# Polar metabolites and lipids in the heart of sedentary female F344 rats

Hearts were taken from 6-month-old female Fischer 344 rats that served as sedentary controls in a treadmill endurance training study. These control rats were placed on a stationary treadmill on the same schedule as the trained animals. Powdered heart tissue was extracted in an acidified water, acetonitrile and methanol mix and analysed by hydrophilic interaction chromatography with positive-mode mass spectrometry, which favours amino acids, carnitines, choline compounds and polar lipids.

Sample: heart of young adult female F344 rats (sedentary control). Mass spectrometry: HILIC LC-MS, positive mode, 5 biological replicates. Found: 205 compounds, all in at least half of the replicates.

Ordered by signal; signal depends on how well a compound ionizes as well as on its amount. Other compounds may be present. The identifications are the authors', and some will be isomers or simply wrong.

{"rank": 1, "metabolite": "Phosphocholine"}
{"rank": 2, "metabolite": "Leucine"}
{"rank": 3, "metabolite": "PE P-38:7"}
{"rank": 4, "metabolite": "Isoleucine"}
{"rank": 5, "metabolite": "Phenylalanine"}
{"rank": 6, "metabolite": "Valine"}
{"rank": 7, "metabolite": "Carnitine"}
{"rank": 8, "metabolite": "PC P-38:7"}
{"rank": 9, "metabolite": "Creatine"}
{"rank": 10, "metabolite": "CAR 2:0"}
{"rank": 11, "metabolite": "ADMA"}
{"rank": 12, "metabolite": "PC 36:2"}
{"rank": 13, "metabolite": "Taurine"}
{"rank": 14, "metabolite": "PE 40:6"}
{"rank": 15, "metabolite": "Nicotinamide"}
{"rank": 16, "metabolite": "PE 38:6"}
{"rank": 17, "metabolite": "beta-Alanine"}
{"rank": 18, "metabolite": "Glutamine"}
{"rank": 19, "metabolite": "Betaine"}
{"rank": 20, "metabolite": "PE 38:4"}
{"rank": 21, "metabolite": "Pantothenic acid"}
{"rank": 22, "metabolite": "SM 34:1;O2"}
{"rank": 23, "metabolite": "PC O-36:5"}
{"rank": 24, "metabolite": "Glycerophosphocholine"}
{"rank": 25, "metabolite": "SM with a 18:0 acyl chain"}
{"rank": 26, "metabolite": "PE P-40:7"}
{"rank": 27, "metabolite": "SDMA"}
{"rank": 28, "metabolite": "LPC 16:0"}
{"rank": 29, "metabolite": "PE P-38:6"}
{"rank": 30, "metabolite": "Adenosine"}
{"rank": 31, "metabolite": "PC O-38:6"}
{"rank": 32, "metabolite": "Inosine"}
{"rank": 33, "metabolite": "PE P-38:5"}
{"rank": 34, "metabolite": "PE P-36:5"}
{"rank": 35, "metabolite": "PE 36:4"}
{"rank": 36, "metabolite": "LPC 18:0"}
{"rank": 37, "metabolite": "CAR 16:0"}
{"rank": 38, "metabolite": "PE 36:2"}
{"rank": 39, "metabolite": "SM 38:1;O2"}
{"rank": 40, "metabolite": "Arginine"}
{"rank": 41, "metabolite": "PE 34:2"}
{"rank": 42, "metabolite": "PC 34:3"}
{"rank": 43, "metabolite": "CAR 18:2"}
{"rank": 44, "metabolite": "Lysine"}
{"rank": 45, "metabolite": "SM 40:1;O2"}
{"rank": 46, "metabolite": "Choline"}
{"rank": 47, "metabolite": "CAR DC 3:0;Me"}
{"rank": 48, "metabolite": "PC 30:0"}
{"rank": 49, "metabolite": "Biliverdin"}
{"rank": 50, "metabolite": "SM with a 18:1 acyl chain"}
{"rank": 51, "metabolite": "Gamma-butyrobetaine"}
{"rank": 52, "metabolite": "2-Aminoisobutyric acid"}
{"rank": 53, "metabolite": "N-Carbamoyl-beta-alanine"}
{"rank": 54, "metabolite": "CAR 3:0"}
{"rank": 55, "metabolite": "CAR 18:1"}
{"rank": 56, "metabolite": "CAR 14:0"}
{"rank": 57, "metabolite": "Hippuric acid"}
{"rank": 58, "metabolite": "PE 34:0"}
{"rank": 59, "metabolite": "GABA"}
{"rank": 60, "metabolite": "LPC 18:2"}
{"rank": 61, "metabolite": "5'-Methylthioadenosine"}
{"rank": 62, "metabolite": "Acetylcholine"}
{"rank": 63, "metabolite": "LPC 20:4"}
{"rank": 64, "metabolite": "Xanthosine"}
{"rank": 65, "metabolite": "CAR 4:0;OH"}
{"rank": 66, "metabolite": "CAR 4:0"}
{"rank": 67, "metabolite": "Histidine"}
{"rank": 68, "metabolite": "Proline betaine"}
{"rank": 69, "metabolite": "Histamine"}
{"rank": 70, "metabolite": "Glutamic acid"}
{"rank": 71, "metabolite": "N-Acetylalanine"}
{"rank": 72, "metabolite": "Creatinine"}
{"rank": 73, "metabolite": "Carnosine"}
{"rank": 74, "metabolite": "LPE 18:0"}
{"rank": 75, "metabolite": "Cer 18:1;O2/24:1"}
{"rank": 76, "metabolite": "CAR 14:1"}
{"rank": 77, "metabolite": "CAR 18:0"}
{"rank": 78, "metabolite": "Proline"}
{"rank": 79, "metabolite": "Alanine"}
{"rank": 80, "metabolite": "CAR 12:0"}
{"rank": 81, "metabolite": "Anserine"}
{"rank": 82, "metabolite": "PC 34:4"}
{"rank": 83, "metabolite": "1-Methylnicotinamide"}
{"rank": 84, "metabolite": "SM 34:2;O2"}
{"rank": 85, "metabolite": "LPC 20:5"}
{"rank": 86, "metabolite": "N6,N6,N6-Trimethyllysine"}
{"rank": 87, "metabolite": "PC 32:2"}
{"rank": 88, "metabolite": "LPC 22:6"}
{"rank": 89, "metabolite": "N-Acetylserotonin"}
{"rank": 90, "metabolite": "1-Methylhistamine"}
{"rank": 91, "metabolite": "LPE 18:3"}
{"rank": 92, "metabolite": "LPE 22:6"}
{"rank": 93, "metabolite": "LPC 18:1"}
{"rank": 94, "metabolite": "Deoxycytidine"}
{"rank": 95, "metabolite": "Aspartic acid"}
{"rank": 96, "metabolite": "CAR 5:0"}
{"rank": 97, "metabolite": "Sphingosine"}
{"rank": 98, "metabolite": "Methionine sulfoxide"}
{"rank": 99, "metabolite": "PE P-34:3"}
{"rank": 100, "metabolite": "Cytidine"}
{"rank": 101, "metabolite": "CAR 16:0;OH"}
{"rank": 102, "metabolite": "Trigonelline"}
{"rank": 103, "metabolite": "CAR 18:1;OH"}
{"rank": 104, "metabolite": "CAR 14:2"}
{"rank": 105, "metabolite": "LPE 20:4"}
{"rank": 106, "metabolite": "PC O-34:3"}
{"rank": 107, "metabolite": "LPE 16:0"}
{"rank": 108, "metabolite": "Citrulline"}
{"rank": 109, "metabolite": "CAR 10:0"}
{"rank": 110, "metabolite": "LPC 18:3"}
{"rank": 111, "metabolite": "N6,N6-Dimethyllysine"}
{"rank": 112, "metabolite": "Cer 18:1;O2/16:0"}
{"rank": 113, "metabolite": "N-Acetylmethionine"}
{"rank": 114, "metabolite": "CAR 20:4"}
{"rank": 115, "metabolite": "Guanosine"}
{"rank": 116, "metabolite": "Methionine"}
{"rank": 117, "metabolite": "S-Adenosylmethionine"}
{"rank": 118, "metabolite": "Hypotaurine"}
{"rank": 119, "metabolite": "PE P-36:3"}
{"rank": 120, "metabolite": "Asparagine"}
{"rank": 121, "metabolite": "PE P-34:2"}
{"rank": 122, "metabolite": "Tryptophan"}
{"rank": 123, "metabolite": "CAR 12:1"}
{"rank": 124, "metabolite": "N1-Acetylspermidine"}
{"rank": 125, "metabolite": "CAR 3:0;DC"}
{"rank": 126, "metabolite": "Tyrosine"}
{"rank": 127, "metabolite": "CAR 9:0"}
{"rank": 128, "metabolite": "CAR 8:0"}
{"rank": 129, "metabolite": "5-Methylcytidine"}
{"rank": 130, "metabolite": "5-Methylcytosine"}
{"rank": 131, "metabolite": "S-Adenosylhomocysteine"}
{"rank": 132, "metabolite": "Thiamine"}
{"rank": 133, "metabolite": "LPE 20:0"}
{"rank": 134, "metabolite": "NMMA"}
{"rank": 135, "metabolite": "S-Methylcysteine S-oxide"}
{"rank": 136, "metabolite": "Sphinganine"}
{"rank": 137, "metabolite": "LPC 22:5"}
{"rank": 138, "metabolite": "3-Methylhistidine"}
{"rank": 139, "metabolite": "N4-Acetylcytidine"}
{"rank": 140, "metabolite": "Ribothymidine"}
{"rank": 141, "metabolite": "3-Guanidinopropionic acid"}
{"rank": 142, "metabolite": "Xanthine"}
{"rank": 143, "metabolite": "CAR 6:0"}
{"rank": 144, "metabolite": "LPC 16:1"}
{"rank": 145, "metabolite": "Allantoin"}
{"rank": 146, "metabolite": "Linoleoyl ethanolamide"}
{"rank": 147, "metabolite": "4-Guanidinobutanoic acid"}
{"rank": 148, "metabolite": "Glutathione"}
{"rank": 149, "metabolite": "Threonine"}
{"rank": 150, "metabolite": "LPE 18:1"}
{"rank": 151, "metabolite": "CAR 20:0"}
{"rank": 152, "metabolite": "Urocanic acid"}
{"rank": 153, "metabolite": "Serotonin"}
{"rank": 154, "metabolite": "CAR 5:1"}
{"rank": 155, "metabolite": "Homoarginine"}
{"rank": 156, "metabolite": "N-Acetylornithine"}
{"rank": 157, "metabolite": "Dimethylglycine"}
{"rank": 158, "metabolite": "Phytosphingosine"}
{"rank": 159, "metabolite": "N1-Methyl-2-pyridone-5-carboxamide"}
{"rank": 160, "metabolite": "Hydroxyproline"}
{"rank": 161, "metabolite": "21-Deoxycortisol"}
{"rank": 162, "metabolite": "1-Methyladenosine"}
{"rank": 163, "metabolite": "Pipecolic acid"}
{"rank": 164, "metabolite": "Glycocholic acid"}
{"rank": 165, "metabolite": "Glycine"}
{"rank": 166, "metabolite": "N-Acetylphenylalanine"}
{"rank": 167, "metabolite": "Putrescine"}
{"rank": 168, "metabolite": "LPE 18:2"}
{"rank": 169, "metabolite": "Imidazolepropionic acid"}
{"rank": 170, "metabolite": "PS P-36:2"}
{"rank": 171, "metabolite": "Uric acid"}
{"rank": 172, "metabolite": "LPC 14:0"}
{"rank": 173, "metabolite": "Phenylacetylglycine"}
{"rank": 174, "metabolite": "N6-Acetyllysine"}
{"rank": 175, "metabolite": "CAR 26:0"}
{"rank": 176, "metabolite": "LPC 20:3"}
{"rank": 177, "metabolite": "Pantothenol"}
{"rank": 178, "metabolite": "7-Methylguanine"}
{"rank": 179, "metabolite": "N-alpha-Acetylarginine"}
{"rank": 180, "metabolite": "Ornithine"}
{"rank": 181, "metabolite": "Pro-Gly"}
{"rank": 182, "metabolite": "N-Acetylaspartic acid"}
{"rank": 183, "metabolite": "CAR 7:0"}
{"rank": 184, "metabolite": "4-Acetamidobutanoic acid"}
{"rank": 185, "metabolite": "2-Aminoheptanoic acid"}
{"rank": 186, "metabolite": "5-Hydroxytryptophol"}
{"rank": 187, "metabolite": "Serine"}
{"rank": 188, "metabolite": "LPC 22:4"}
{"rank": 189, "metabolite": "LPC 24:0"}
{"rank": 190, "metabolite": "N-Acetylhistamine"}
{"rank": 191, "metabolite": "Bilirubin"}
{"rank": 192, "metabolite": "Imidazoleacetic acid"}
{"rank": 193, "metabolite": "Guanidoacetic acid"}
{"rank": 194, "metabolite": "Methylguanidine"}
{"rank": 195, "metabolite": "CAR 5:0;DC"}
{"rank": 196, "metabolite": "N6-Methyllysine"}
{"rank": 197, "metabolite": "Acisoga"}
{"rank": 198, "metabolite": "N-Methylproline"}
{"rank": 199, "metabolite": "N-Lauroylglycine"}
{"rank": 200, "metabolite": "Arachidoyl ethanolamide"}
{"rank": 201, "metabolite": "Deoxyadenosine"}
{"rank": 202, "metabolite": "N-Acetylhistidine"}
{"rank": 203, "metabolite": "Methylimidazoleacetic acid"}
{"rank": 204, "metabolite": "Ala-Ala"}
{"rank": 205, "metabolite": "N-Acetylleucine"}

The top of the list includes phosphocholine, which is by far the largest share, and the branched-chain amino acids, carnitine, acetylcarnitine, creatine and taurine. The plasmalogens PE P-38:7 and PC P-38:7, typical of heart membranes, are also near the top.